**PF3D7_1129900 (Major facilitator superfamily-related transporter, putative), Plasmodium falciparum**

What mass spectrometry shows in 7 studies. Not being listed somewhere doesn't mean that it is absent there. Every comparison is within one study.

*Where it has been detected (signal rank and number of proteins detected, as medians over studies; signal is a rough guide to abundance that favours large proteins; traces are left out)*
stage V gametocytes [rank 150 of 2300 (1 study)]
gametocytes [rank 220 of 4300 (1 study)]
cultured cells [rank 300 of 3800 (2 studies, 200 to 400)]
asexual blood stage (Plasmodium falciparum with Homo sapiens) [rank 580 of 5900 (1 study)]
cultured cells (Plasmodium falciparum with Homo sapiens) [rank 1700 of 2500 (1 study)]

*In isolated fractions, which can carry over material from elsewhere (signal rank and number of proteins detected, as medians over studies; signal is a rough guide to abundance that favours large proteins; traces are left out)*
gametocytes, 25-35% sucrose fraction [rank 16 of 1600 (1 study)]
gametocytes, 45-60% sucrose fraction [rank 44 of 1700 (1 study)]
gametocytes, 35-45% sucrose fraction [rank 48 of 1700 (1 study)]

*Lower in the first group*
GD1 knockout vs wild type, day 5, in Plasmodium falciparum gametocytes in cultured human red blood cells: 1.7-fold (n=5)

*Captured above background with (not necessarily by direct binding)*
probe 1591 pull-down vs DMSO control, in probe pull-downs from saponin-freed Plasmodium falciparum 3D7 blood-stage parasites: quantified only in probe 1591 (n=3)